## Sus scrofa Trimethyllysine dioxygenase, mitochondrial (TMLHE)

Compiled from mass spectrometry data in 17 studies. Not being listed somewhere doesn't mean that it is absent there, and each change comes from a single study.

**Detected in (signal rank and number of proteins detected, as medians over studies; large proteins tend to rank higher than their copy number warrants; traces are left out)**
* kidney; #770 of 3300 (1 study)
* liver; #1400 of 5600 (1 study)
* granulosa cells; #1100 of 3700 (2 studies, 890 to 1400)
* heart; #1000 of 2400 (1 study)
* anterior pituitary cells; #1800 of 6400 (1 study)
* stomach fundus; #1200 of 2400 (1 study)
* pancreatic ductal organoids; #2200 of 8300 (1 study)
* vocal fold; #1000 of 1600 (1 study)
* lung; #2000 of 4200 (2 studies, 860 to 3200)
* heart left ventricle; #1900 of 3500 (1 study)
* pancreas; #2600 of 6500 (2 studies, 760 to 4400)
* stomach pylorus; #1900 of 3000 (1 study)
* endometrium; #2400 of 5100 (1 study)
* duodenum; #2000 of 3500 (1 study)
* caudate nucleus; #3400 of 5100 (1 study)

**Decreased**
* 6 months vs 0 months old, small-body Lijiang pigs, in longissimus dorsi muscle of small-body Lijiang pigs: 1.9-fold (n=3)